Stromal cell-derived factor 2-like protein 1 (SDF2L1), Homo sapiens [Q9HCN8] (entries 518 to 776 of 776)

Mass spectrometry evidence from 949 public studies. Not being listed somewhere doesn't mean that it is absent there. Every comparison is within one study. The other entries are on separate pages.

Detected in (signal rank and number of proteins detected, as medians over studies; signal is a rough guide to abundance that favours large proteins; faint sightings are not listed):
• dermal microvascular endothelial cells; no. 3500 of 6700 (2 studies, 2800 to 4200)
• BT-549 cells; no. 3600 of 7000 (3 studies, 3200 to 3600)
• RPTEC/TERT1 cells; no. 2700 of 4000 (1 study)
• HK-2 cells (Homo sapiens with Severe acute respiratory syndrome coronavirus 2); no. 2900 of 4300 (1 study)
• iPSC-derived astrocytes; no. 3600 of 6800 (4 studies, 1400 to 4000)
• right atrium; no. 3200 of 5200 (2 studies, 2900 to 3500)
• colorectal adenoma; no. 3500 of 6300 (2 studies, 2600 to 4400)
• kidney cortex; no. 3500 of 6200 (1 study)
• umbilical vein endothelial cells; no. 3400 of 5900 (3 studies, 3000 to 3700)
• ARPE-19 cells; no. 3600 of 6600 (2 studies, 3100 to 4100)
• SK-N-SH cells (Homo sapiens with Severe acute respiratory syndrome coronavirus 2); no. 3100 of 4600 (1 study)
• SW1990 cells; no. 3800 of 7000 (1 study)
• synovial fibroblasts; no. 3500 of 6000 (1 study)
• high-grade glioma; no. 3000 of 4600 (1 study)
• AC16 cells (Homo sapiens with Severe acute respiratory syndrome coronavirus 2); no. 3000 of 4400 (1 study)
• midbrain organoids; no. 3600 of 6300 (1 study)
• fibroblasts (Homo sapiens with Murine respirovirus); no. 3900 of 7300 (1 study)
• Panc 10.05 cells; no. 3400 of 5500 (1 study)
• HT-1080 cells; no. 3700 of 6600 (4 studies, 2000 to 4600)
• intestinal epithelial cell monolayers; no. 3400 of 5500 (1 study)
• left ventricle; no. 3800 of 6700 (2 studies, 3400 to 4100)
• NT2-D1 cells; no. 3200 of 4800 (1 study)
• anterior lens capsule; no. 3400 of 5500 (1 study)
• OVCAR-8 cells; no. 3700 of 6300 (2 studies, 2900 to 4500)
• EA.hy926 cells; no. 4100 of 7900 (2 studies, 3500 to 4700)
• A549 cells (Homo sapiens with Simian adenovirus Y25 with Severe acute respiratory syndrome coronavirus 2); no. 3700 of 6400 (1 study)
• MFM223 and MDA-MB-231 cells; no. 3900 of 6900 (1 study)
• iPSC-derived midbrain progenitor cells; no. 3800 of 6700 (1 study)
• T-ALL cells; no. 3200 of 4800 (2 studies, 1400 to 5100)
• 1321N1 cells; no. 4900 of 11000 (1 study)
• HEL cells; no. 3500 of 5500 (1 study)
• A549 cells (Homo sapiens with Influenza B virus); no. 3400 of 5300 (1 study)
• HFFF2 cells; no. 3800 of 6700 (1 study)
• kidney tubulointerstitium; no. 3900 of 6800 (1 study)
• differentiated neural progenitor cells; no. 3600 of 5900 (1 study)
• cancer-associated fibroblasts; no. 3900 of 6700 (2 studies, 3300 to 4400)
• glioblastoma cells; no. 3900 of 6800 (4 studies, 1200 to 4500)
• urothelial cells; no. 4200 of 7500 (1 study)
• left atrium; no. 3500 of 5300 (1 study)
• urothelial cells (Homo sapiens with BK polyomavirus); no. 4200 of 7500 (1 study)
• H4 cells; no. 3500 of 5100 (1 study)
• Ewing sarcoma cells; no. 4200 of 7300 (1 study)
• osteosarcoma cells; no. 4200 of 7100 (1 study)
• A673 cells; no. 4000 of 6300 (1 study)
• brain organoids (Homo sapiens with Oropouche virus); no. 3600 of 5200 (1 study)
• KM12L4a cells; no. 3800 of 5600 (1 study)
• NCI-H292 cells; no. 3900 of 6000 (1 study)
• cerebral organoids; no. 4000 of 6100 (5 studies, 3100 to 4800)
• JeKo-1 cells; no. 3800 of 5500 (1 study)
• ovarian clear cell carcinoma cells; no. 4000 of 6100 (1 study)
• SK-N-BE(2) cells (Homo sapiens with Human alphaherpesvirus 3); no. 3900 of 5600 (1 study)
• breast; no. 4200 of 6600 (2 studies, 4000 to 4400)
• HFFF-TERT fibroblasts; no. 4300 of 6900 (2 studies, 3800 to 4900)
• pancreatic neuroendocrine neoplasm; no. 4400 of 7000 (1 study)
• HFFF-TERT fibroblasts (Homo sapiens with Vaccinia virus); no. 4400 of 6900 (2 studies, 3800 to 4900)
• embryoid bodies; no. 4600 of 7200 (1 study)
• giant cell tumor of bone cells; no. 4500 of 7000 (1 study)
• synovial membrane; no. 4600 of 7000 (1 study)
• iPSC-derived neuronal cells; no. 4900 of 7600 (1 study)
• NALM-6 cells; no. 5100 of 8100 (1 study)
• valve interstitial cells; no. 4900 of 7600 (1 study)
• osteoblasts; no. 4800 of 7100 (1 study)
• medulloblastoma; no. 5000 of 7700 (2 studies, 4600 to 5400)
• renal proximal tubular epithelial cells; no. 5000 of 7500 (1 study)
• renal proximal tubular epithelial cells (Homo sapiens with BK polyomavirus); no. 5200 of 7500 (1 study)
• medulloblastoma tumor; no. 5500 of 8300 (1 study)
• PSN1 cells; no. 5900 of 8900 (1 study)

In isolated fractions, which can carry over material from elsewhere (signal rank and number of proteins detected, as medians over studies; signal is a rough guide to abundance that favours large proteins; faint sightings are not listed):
• K562 cells, mitochondria soluble fraction; no. 63 of 2200 (1 study)
• myeloma plasma cells, cell surface; no. 95 of 2000 (1 study)
• K562 cells, mitochondria insoluble fraction; no. 200 of 2700 (1 study)
• K562 cells, mitochondria; no. 250 of 3100 (1 study)
• HEK293F cells, microsomes; no. 390 of 3500 (1 study)
• HEK293T cells, gel filtration complex fractions; no. 290 of 1500 (1 study)
• HEK293T cells, SEC61b-positive ER membrane vesicles; no. 350 of 1700 (1 study)
• IMR-90 cells, soluble fraction; no. 730 of 7100 (1 study)
• IMR-5 cells, plasma membrane; no. 610 of 4500 (1 study)
• SK-N-AS cells, plasma membrane; no. 620 of 4400 (1 study)
• 16HBE14o- cells, microvesicles; no. 590 of 3800 (1 study)
• Kelly cells, plasma membrane; no. 600 of 3400 (1 study)
• NGP cells, plasma membrane; no. 810 of 5500 (1 study)
• BV-173 cells, cell surface; no. 590 of 2500 (1 study)
• neuroblastoma xenograft, plasma membrane; no. 800 of 4300 (1 study)
• HEK293T cells, REEP5-positive ER membrane vesicles; no. 800 of 3700 (1 study)
• AMO-1 cells, cell surface; no. 820 of 3400 (1 study)
• HEK293T cells, mitochondria; no. 780 of 2900 (1 study)
• SH-SY5Y cells, plasma membrane; no. 1000 of 4600 (1 study)
• retinal pigment epithelium, mitochondria-enriched fraction; no. 940 of 4100 (1 study)
• HEK293 cells, mitochondria; no. 1200 of 7000 (2 studies, 980 to 1500)
• metastatic melanoma tissue, extracellular vesicles; no. 1300 of 6000 (1 study)
• NB-EBC1 cells, plasma membrane; no. 1200 of 5000 (1 study)
• HEK293 cells, nucleoplasm; no. 1100 of 4000 (1 study)
• HCT116 cells, membranes; no. 1100 of 3800 (1 study)
• rhabdomyosarcoma cells, membranes; no. 1200 of 4500 (1 study)
• SW480 cells, culture medium; no. 1300 of 5100 (1 study)
• NLF cells, plasma membrane; no. 1300 of 4300 (1 study)
• SK-N-BE(2)-C cells, plasma membrane; no. 1400 of 4900 (1 study)
• engineered vascular tissue, soluble extract; no. 1900 of 8100 (1 study)
• glioblastoma cells, mitochondria-associated membranes; no. 2200 of 7500 (1 study)

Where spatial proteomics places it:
• endoplasmic reticulum; Flp-In 293 cells, MRC-5 cells, fibroblasts, U2OS cells, liver, SGBS adipocytes, THP-1 cells, iNeurons, A549 cells

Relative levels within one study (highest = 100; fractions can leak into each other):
• hCMEC/D3 cells crude membranes 100, hCMEC/D3 cells plasma membrane 67, HBMEC/ciB cells crude membranes 46, HBMEC/ciB cells plasma membrane 27
• HCC1569 cells 100, BT-549 cells 91, HCC1954 cells 89, HCC70 cells 87, down to HCC1937 cells 55
• MDA-MB-453 cells 100, MDA-MB-468 cells 70, SUM185PE cells 68, BT-549 cells 67, down to HCC1599 cells 49
• hepatocytes 100, Kupffer cells 59, hepatic stellate cells 7, liver sinusoidal endothelial cells 6
• foreskin fibroblasts 100, embryoid bodies 57, induced pluripotent stem cells 53
• HT-29 cells 100, RKO cells 88, induced pluripotent stem cells 57
• BV-173 cells cell surface 100, SUP-B15 cells cell surface 33, EBV B lymphoblastoid cells cell surface 29, TOM-1 cells cell surface 17, down to RS4;11 cells cell surface 8
• HL-60 cells 100, PL-21 cells 95, MM1 cells 78, THP-1 cells 75, down to HEL92.1.7 cells 29
• SH-4 cells 100, SK-MEL-1 cells 60, G-361 cells 59, RPMI-7951 cells 54, down to A375 cells 32
• SNU-182 cells 100, PLC/PRF/5 cells 93, Huh7 cells 40, HepG2 cells 38, down to PH5CH hepatocytes 21
• K562 cells 100, NCI-H2030 cells 72, Jurkat cells 53, A431 cells 47, down to SK-MEL-2 cells 15
• HPAC cells 100, AsPC-1 cells 81, PANC-1 cells 78, Panc 10.05 cells 63, down to MIA PaCa-2 cells 36
• K562 cells 100, U2OS cells 46, Jurkat cells 33, HepG2 cells 29, down to LNCaP cells 11
• SNU-182 cells 100, PLC/PRF/5 cells 93, Huh7 cells 40, HepG2 cells 38, down to PH5CM-LTb1 cells 16
• NCI-H1437 cells culture medium 100, NCI-H23 cells culture medium 45, NCI-H1975 cells culture medium 38
• A2780 cells 100, CaOV3 cells 99, IGROV1 cells 93, OVSAHO cells 64, down to KURAMOCHI cells 26
• K562 cells 100, NOMO-1 cells 44, MOLM-16 cells 25
• fractions of HEK293T cells: REEP5-positive ER membrane vesicles 100, microsomes 31, whole 15
• fractions of HEK293T cells: SEC61b-positive ER membrane vesicles 100, microsomes 18, whole 6

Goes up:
• human 22Rv1 prostate cancer cells | long-term zinc treatment vs untreated | 1.7-fold (n=3)
• human 22Rv1 prostate cancer cells vs human RWPE-1 benign prostate epithelial cells | 22Rv1 prostate cancer cells vs benign RWPE-1 cells, both in MEM | 5.1-fold (n=3)
• human A673 Ewing sarcoma cells with doxycycline-inducible EWSR1-FLI1 shRNA | doxycycline-induced EWSR1-FLI1 knockdown vs untreated | 1.9-fold (n=3)
• ascending colon biopsies from pediatric patients | Crohn's disease affected area vs control | 2.3-fold (n=32)
• ascending colon biopsies from pediatric patients | ulcerative colitis affected area vs control | 3-fold (n=30)
• ascending colon biopsies from pediatric patients | Crohn's disease affected area vs non-affected area | 3.8-fold (n=32)
• primary B cells isolated from human peripheral blood and cultured | EBV infection (7 days) vs uninfected | 1.6-fold (n=3)
• primary B cells isolated from human peripheral blood and cultured | EBV infection (14 days) vs uninfected | 2.3-fold (n=3)
• primary B cells isolated from human peripheral blood and cultured | EBV infection (28 days) vs uninfected | 2.5-fold (n=3)
• human BT474 breast cancer cells | 20 µM E2 vs untreated | 1.5-fold (n=4)
• chronically stimulated human primary CD8+ T cells expanded in culture | TWS119 (7 µmol/L) vs DMSO | 1.7-fold (n=3)
• colon mucosa from surgical resections of humans | inflamed Crohn's disease vs non-IBD control | 1.9-fold (n=8)
• cultured human cells | STM METTL3 inhibitor vs DMSO | 1.6-fold (n=4)
• esophageal biopsies from humans | Barrett's esophagus vs normal esophagus | 3.9-fold (n=5)
• human HCT116 colorectal cancer cells | BRG1 knockout after 8 months vs early time point | 1.5-fold (n=2)
• human Flp-In T-REx HEK293 cells inducibly expressing V5-FLAG-tagged GCase or empty vector | E326K GCase overexpression vs empty vector | 2.2-fold (n=2)
• human Flp-In T-REx HEK293 cells inducibly expressing V5-FLAG-tagged GCase or empty vector | L444P GCase overexpression vs empty vector | 1.7-fold (n=2)
• human HFFF-TERT telomerase-immortalised foreskin fibroblasts | MVA infection with cytosine arabinoside (18 h) vs mock-infected | 1.3-fold (n=2)
• human HL-60 acute myeloid leukemia cells | venetoclax-azacitidine resistant subline vs parental | 1.8-fold (n=4)
• human HMC3 microglial cells | Torin2 (24 h) vs DMSO | 1.5-fold (n=3)
• human HT-1080 fibrosarcoma cells | RSL3 vs vehicle (DMSO) | 1.3-fold (n=3)
• human Huh7 hepatoma cells | MERS-CoV infection (24 h) vs mock | 1.4-fold (n=3)
• day-12 induced neurons derived from human H9 embryonic stem cells | FAM134A/B/C, TEX264 and CCPG1 quintuple knockout vs wild type | 1.4-fold (n=3)
• human H9 embryonic stem cell-derived induced neurons at day 20 of differentiation | ATG12 knockout vs wild type | 1.4-fold (n=4)
• human H9 embryonic stem cell-derived induced neurons at day 20 of differentiation | penta ER-phagy receptor knockout vs wild type | 1.6-fold (n=4)
• small extracellular vesicles from the supernatant of human iPSC-derived astrocytes | JC polyomavirus infection (day 14) vs mock infection | 2.1-fold (n=4)
• small extracellular vesicles from the supernatant of human iPSC-derived astrocytes | JC polyomavirus infection (day 21) vs mock infection | 2.4-fold (n=4)
• human Ff-I01 iPSCs differentiated into hepatocyte-like cells in 2D culture | day 4 of differentiation vs day 0 iPSCs | 2-fold (n=2)
• human Ff-I01 iPSCs differentiated into hepatocyte-like cells in 2D culture | day 7 of differentiation vs day 0 iPSCs | 2.6-fold (n=3)
• human Ff-I01 iPSCs differentiated into hepatocyte-like cells in 2D culture | day 9 of differentiation vs day 0 iPSCs | 1.6-fold (n=3)
• human Ff-I01 iPSCs differentiated into hepatocyte-like cells in 2D culture | day 11 of differentiation vs day 0 iPSCs | 1.6-fold (n=3); this study has 3 more such comparisons
• immortalized human KM155C25 skeletal muscle satellite cells | differentiation day 3 (72 h) vs proliferating myoblasts (day -1) | 1.4-fold (n=3)
• immortalized human KM155C25 skeletal muscle satellite cells | differentiation day 4 (96 h) vs proliferating myoblasts (day -1) | 1.7-fold (n=3)
• human LM3 hepatocellular carcinoma cells | MALAT1 knockdown vs negative control | 1.5-fold (n=3)
• human LNCaP prostate cancer cells vs human RWPE-1 benign prostate epithelial cells | LNCaP prostate cancer cells vs benign RWPE-1 cells, both in MEM | 2.4-fold (n=3)
• human LNCaP cells | compound T (48 h) vs DMSO | 1.5-fold (n=3)
• lung tissue of non-small cell lung cancer patients | lung tumor vs normal tumor-adjacent tissue | 1.8-fold (n=25)
• human MM.1S multiple myeloma cells | E14 (1 µM, 18 h) vs DMSO | 1.8-fold (n=4)
• monocyte-derived myeloid cells from healthy human blood donors | CAF-induced MDSC vs immature dendritic cells | 1.7-fold (n=3)
• primary human myotubes differentiated in culture from skeletal muscle myoblasts in serum-free medium | IGF1 supplementation vs none, day 3 of differentiation | 2.3-fold (n=4)
• primary human myotubes differentiated in culture from skeletal muscle myoblasts in serum-free medium | IGF1 supplementation vs none, day 5 of differentiation | 2.2-fold (n=4)
• human pancreatic ductal adenocarcinoma cells | JWJ-01-306 (5 days) vs DMSO | 1.9-fold (n=3)
• human pancreatic ductal adenocarcinoma cells | sotorasib plus JWJ-01-306 vs sotorasib alone (5 days) | 2-fold (n=3)
• pancreatic cells differentiated in vitro from human embryonic stem cell line HUES8 | day 59 duct-like organoids vs day 13 pancreatic progenitors | 3.3-fold (n=3)
• human PC3 prostate cancer cells vs human RWPE-1 benign prostate epithelial cells | PC3 prostate cancer cells vs benign RWPE-1 cells, both in MEM | 2.1-fold (n=3)
• human RPE1 cells arrested in G1 with palbociclib | palbociclib alone (enlarged) vs palbociclib plus Torin1 for 6 days | 1.4-fold (n=3)
• human SH-SY5Y neuroblastoma cells | differentiated vs undifferentiated, wild type | 1.6-fold (n=3)
• human SH-SY5Y neuroblastoma cells | FT671 vs DMSO, undifferentiated | 1.7-fold (n=3)
• human SH-SY5Y neuroblastoma cells | retinoic acid in 10% FBS for 6 days vs undifferentiated | 2.6-fold (n=3)
• human SH-SY5Y neuroblastoma cells | retinoic acid then retinoic acid plus TPA in 10% FBS for 6 days vs undifferentiated | 2.8-fold (n=3)
• human SH-SY5Y neuroblastoma cells | retinoic acid in 3% FBS for 6 days vs undifferentiated | 2-fold (n=3)
• human SH-SY5Y neuroblastoma cells | retinoic acid then retinoic acid plus TPA in 3% FBS for 6 days vs undifferentiated | 2.7-fold (n=3)
• human SK-MEL-2 melanoma cells | CDS2 knockout vs control sgRNA | 1.6-fold (n=4)
• patient-derived SU-DIPGXIII diffuse midline glioma cells | FB23-2 (8 µM, 24 h) vs DMSO | 2.7-fold (n=3)
• human THP-1 cells | Semliki Forest virus infection vs mock | 1.5-fold (n=4)
• culture supernatant of human THP-1 cells | TNF plus cycloheximide (4 h) vs before treatment | 2.3-fold (n=4)
• PMA-differentiated human THP-1 macrophages | MVA infection (12 h) vs mock-infected (12 h) | 1.5-fold (n=2)
• PMA-differentiated human THP-1 macrophages | MVA infection with cytosine arabinoside (12 h) vs mock-infected (12 h) | 1.5-fold (n=2)
• human U251 glioblastoma cells under continuous temozolomide treatment | temozolomide for 10 days vs untreated | 1.6-fold (n=5)
• human VCaP prostate cancer cells after 2 days in hormone-deprived medium | 1 nM R1881 for 28 h vs DMSO | 2.5-fold (n=3)
• human WERI-RB1 retinoblastoma cells | etoposide-resistant WERI-ETOR vs parental WERI-RB1 | 2.6-fold (n=5)

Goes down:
• adrenal gland tissue from children | adrenocortical tumour vs normal adrenal tissue | 1.6-fold (n=32)
• chromatin fraction of human BLaER1 cells | 24 h after induction vs uninduced, both DMSO vehicle | quantified only in 0 h DMSO (n=3)
• human cerebral organoids derived from stem cells | day 43 vs day 0 of differentiation | 1.6-fold (n=4)
• human cerebral organoids derived from stem cells | day 70 vs day 0 of differentiation | 2-fold (n=4)
• human cerebral organoids derived from stem cells | day 120 vs day 0 of differentiation | 2.2-fold (n=4)
• human CHLA-25 Ewing sarcoma cells with doxycycline-inducible EWSR1-ERG shRNA | doxycycline-induced EWSR1-ERG knockdown vs untreated | 1.5-fold (n=3)
• 10-week cortical organoids differentiated from human induced pluripotent stem cells vs human induced pluripotent stem cells (UCLiOO017-A-1 line) | cortical organoids (IDMA medium) vs undifferentiated iPSCs | 5.2-fold (n=3)
• 10-week cortical organoids differentiated from human induced pluripotent stem cells vs human induced pluripotent stem cells (UCLiOO017-A-1 line) | cortical organoids (BrainPhys medium) vs undifferentiated iPSCs | 3.2-fold (n=3)
• cultured human cells (FamC set) | Torin vs DMSO | 1.4-fold (n=4)
• microdissected parenchymal regions of pancreas from pancreatic ductal adenocarcinoma patients | neoplastic parenchyma vs histologically healthy acinar parenchyma | 6.9-fold (n=9)
• laser-microdissected epithelial cells from human fallopian tube lesions and high-grade serous carcinoma | invasive carcinoma vs FOXJ1-negative epithelium | 1.8-fold (n=6)
• human HCC827 lung adenocarcinoma cells | gefitinib-resistant HCC827/GR vs parental HCC827 | 3.1-fold (n=3)
• human HEK293 cells | formalin fixation vs fresh-frozen, 120 min heat incubation | 4.5-fold (n=4)
• human HEK293 cells | COX6B1 knockout vs wild type | 1.6-fold (n=3)
• human hiPSC-derived Ngn2-induced neurons vs human hiPSCs | Ngn2-induced neurons (18 days) vs hiPSCs | 1.9-fold (n=2)
• H9 human embryonic stem cells differentiating into induced neurons by NGN2 induction | day 1 vs day 0 of neuronal differentiation | 1.5-fold (n=2)
• H9 human embryonic stem cells differentiating into induced neurons by NGN2 induction | day 2 vs day 0 of neuronal differentiation | 1.3-fold (n=2)
• H9 human embryonic stem cells differentiating into induced neurons by NGN2 induction | day 4 vs day 0 of neuronal differentiation | 1.7-fold (n=2)
• H9 human embryonic stem cells differentiating into induced neurons by NGN2 induction | day 6 vs day 0 of neuronal differentiation | 1.8-fold (n=2); this study has 3 more such comparisons
• human iPSC-derived cells carrying doxycycline-inducible NGN2, cultured feeder-free | day 14 of neuronal induction vs undifferentiated iPSCs | 1.7-fold (n=3)
• human iPSC-derived cardiomyocytes | day 60 vs day 5 of maturation, wild type | 2.2-fold (n=3)
• human K029A melanoma cells | chronic BRAF-inhibitor resistant vs parental, both DMSO-treated | 3.8-fold (n=3)
• human K562 cells with SNORD127 gene inactivated | PMA vs untreated, in SNORD127-inactivated cells | 1.6-fold (n=3)
• human K562 chronic myeloid leukemia cells and their imatinib-resistant derivative ImR | imatinib-resistant ImR vs parental K562, both drug-free | 1.4-fold (n=4)
• human KM-12 colorectal cancer cells | 100 nM CG-428 (2 h) vs DMSO | 1.7-fold (n=3)
• membrane proteins from human lung adenocarcinoma cell lines | CL1-5 cell line vs CL1-0 cell line | 3.6-fold (n=3)
• human MO3.13 oligodendroglial cell line | PMA vs untreated | quantified only in Control (n=3)
• human induced pluripotent stem cell-derived retinal pigment epithelium monolayers | 48 h after enzymatic dissociation vs undissociated monolayer | 1.3-fold (n=3)
• human naive pluripotent stem cells differentiated in 2D culture toward trophectoderm | 2% DMSO vs N2B27 medium without DMSO | 1.6-fold

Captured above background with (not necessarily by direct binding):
• anti-HA pull-downs of ER-enriched post-mitochondrial fractions from human A549 cells | calnexin-HA pull-down vs untagged-cell pull-down, mock-infected | quantified only in CNX-HA mock (n=6)
• anti-FLAG pull-downs from human BT-12 atypical teratoid rhabdoid tumor cells | 3xFLAG-AMBRA1 pull-down vs 3xFLAG alone | quantified only in BT12 AMBRA1 (n=5)
• anti-FLAG pull-downs from human BT-12 atypical teratoid rhabdoid tumor cells | 3xFLAG-AMBRA1 pull-down vs 3xFLAG alone, both with pevonedistat | 2.1-fold (n=5)
• anti-FLAG pull-downs from human BT-16 atypical teratoid rhabdoid tumor cells | 3xFLAG-AMBRA1 pull-down vs 3xFLAG alone, both with pevonedistat | 2-fold (n=5)
• anti-FLAG pull-downs from human CHLA-266 atypical teratoid rhabdoid tumor cells | 3xFLAG-AMBRA1 pull-down vs 3xFLAG alone, both with pevonedistat | 2.8-fold (n=5)
• anti-FLAG pull-downs from human cells expressing FLAG-tagged constructs | RP11-433J24.5 microprotein pull-down vs FLAG control | quantified only in RP11-433J24.5 bait (n=3)
• GFP pull-downs from human cultured epithelial cells | TXNDC15-GFP pull-down vs control IP | 3.8-fold (n=2)
• immunoprecipitates from DSP-crosslinked human HCT116 cells | anti-PDZD8 immunoprecipitation vs no-antibody control | quantified only in PDZD8 IP (n=3)
• immunoprecipitates from DSP-crosslinked human HCT116 cells | anti-Protrudin immunoprecipitation vs no-antibody control | quantified only in Protrudin IP (n=3)
• GFP-Trap pull-downs from human HEK-293 T-REx Flp-In cells | GFP-METTL9 pull-down vs GFP alone | 4-fold (n=3)
• anti-FLAG pull-downs from human Flp-In T-REx HEK293 cells inducibly expressing V5-FLAG-tagged GCase or empty vector | wild-type GCase pull-down vs empty vector control | 3.3-fold (n=2)
• Strep-Tactin pull-downs from human HEK293 cells with doxycycline-induced tagged protein expression | SLC12A6 pull-down vs GFP-SH control pull-down | 5.3-fold (n=2)
• pull-downs with recombinant K57A-Rlig1 from lysates of human HEK293 Rlig1-knockout cells vs pull-downs with beads alone from lysates of human HEK293 Rlig1-knockout cells | K57A-Rlig1 pull-down vs bead control, unstressed cells | 6.7-fold (n=3)
• pull-downs with recombinant AMP-Rlig1 from lysates of human HEK293 Rlig1-knockout cells vs pull-downs with beads alone from lysates of human HEK293 Rlig1-knockout cells | AMP-Rlig1 pull-down vs bead control, menadione-treated cells | 6-fold (n=3)
• pull-downs with recombinant K57A-Rlig1 from lysates of human HEK293 Rlig1-knockout cells vs pull-downs with beads alone from lysates of human HEK293 Rlig1-knockout cells | K57A-Rlig1 pull-down vs bead control, menadione-treated cells | 11-fold (n=3)
• Halo-tag affinity purifications from transiently transfected human 293T cells | Halo-SAP25 1-200 pull-down vs Halo alone | quantified only in SAP25 1-200 (n=2)
• anti-GFP pull-downs from human HEK293T cells transiently expressing GFP-fusion proteins | GFP-TRIB3 pull-down vs GFP alone | 13-fold (n=3)
• anti-GFP pull-downs from human HEK293T cells transiently expressing GFP-fusion proteins | GFP-TRIB3 N-terminal deletion pull-down vs GFP alone | 25-fold (n=3)
• anti-GFP pull-downs from human HEK293T cells transiently expressing GFP-fusion proteins | GFP-TRIB3 C-terminal deletion pull-down vs GFP alone | 29-fold (n=3)
• streptavidin pull-downs of biotinylated proteins from human HEK293T cells transiently expressing APEX2 fusion proteins | GPER1-APEX2 proximity labelling vs APEX2-NES control | 13-fold (n=3)
• streptavidin pull-downs of biotinylated proteins from human HEK293T cells transiently expressing APEX2 fusion proteins | GPER1-APEX2 with estradiol vs APEX2-NES control | 14-fold (n=3)
• anti-FLAG pull-downs from human HEK293T cells | RPL19-9xFLAG pull-down vs parental HEK293T pull-down | 2.1-fold (n=4)
• anti-FLAG pull-downs from human HEK293T cells | RPL28-9xFLAG pull-down vs parental HEK293T pull-down | 2.8-fold (n=4)
• anti-FLAG pull-downs from human HEK293T cells | RPS18-9xFLAG pull-down vs parental HEK293T pull-down | 2.8-fold (n=4)
• anti-FLAG pull-downs from human Huh7 cells | ATG7(2) pull-down vs empty vector pull-down | 2.6-fold (n=3)
• nuclear extract pull-downs from human MV4-11 cells expressing doxycycline-induced Menin-GFP | Menin-GFP pull-down vs control agarose beads, VTP-50469 treated cells | quantified only in VTP Menin-GFP (n=3)
• affinity enrichments from human SH-SY5Y cell extracts | pS65-ubiquitin bait vs empty beads | quantified only in pUb (n=3)

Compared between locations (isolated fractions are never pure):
• Homo sapiens CD4+ T cells | membrane/organelle fraction vs cytosol, resting cells | 2.6-fold higher (n=3)
• cortical brain tissue of healthy adult humans | isolated cerebral vessels vs bulk cortical tissue | 2.8-fold higher (n=4)
• Homo sapiens cultured cells | nucleus vs cytoplasm in mock-infected cells | 3.2-fold lower (n=4)
• Homo sapiens | fibroblasts vs iPSCs | 1.9-fold higher (n=3)
• Homo sapiens | foreskin fibroblasts vs H9 embryonic stem cells | 1.5-fold higher (n=3)
• Homo sapiens plasma membrane | HBMEC/ciB vs hCMEC/D3 plasma membrane | 2.1-fold lower (n=3)
• Homo sapiens hCMEC/D3 cells | plasma membrane vs crude membrane in hCMEC/D3 cells | 1.6-fold lower (n=3)
• Homo sapiens HEK293F cells | nuclear fraction vs cytoplasmic fraction | 2.5-fold lower (n=4)
• human HEK293T cells expressing cleavable epitope-tagged REEP5 | microsomes vs cell lysate | 2-fold higher (n=3)
• human HEK293T cells expressing cleavable epitope-tagged SEC61b | microsomes vs cell lysate | 2.6-fold higher (n=3)
• Homo sapiens | hepatic stellate cells vs hepatocytes | 12-fold lower (n=3)
• Homo sapiens | HepG2 cells vs PH5CH hepatocytes | 1.8-fold higher (n=3)
• Homo sapiens | HT-29 cells vs iPSCs | 1.8-fold higher (n=3)
• Homo sapiens | KURAMOCHI vs OVSAHO cells | 2.4-fold lower (n=6)
• Homo sapiens | KURAMOCHI vs CAOV3 cells | 3.8-fold lower (n=6)
• Homo sapiens | liver sinusoidal endothelial cells vs hepatocytes | 12-fold lower (n=3)
• Homo sapiens | low-density vs normal-density neutrophils, both from G-CSF-treated donors | 2.5-fold higher (n=6)
• extracellular vesicles from human MDA-MB-231 breast cancer cells | MoVes vs small EVs | quantified only in MoVes (n=3)
• Homo sapiens | PC3 vs 22RV1 cells, both vehicle controls in full medium | 1.8-fold lower (n=2)
• Homo sapiens | regulatory T cells vs conventional CD4+ T cells | 1.7-fold higher (n=3)
• Homo sapiens | RKO cells vs iPSCs | 1.5-fold higher (n=3)
• Homo sapiens cell surface | RS4;11 B-ALL cells vs EBV B lymphoblastoid cells | 3.3-fold lower (n=3)
• Homo sapiens | SCC-25 cells vs HSC-6 cells | 5.8-fold lower (n=3)
• Homo sapiens trophectoderm stem cells | extracellular vesicles vs whole cell lysate | 2.1-fold lower (n=6)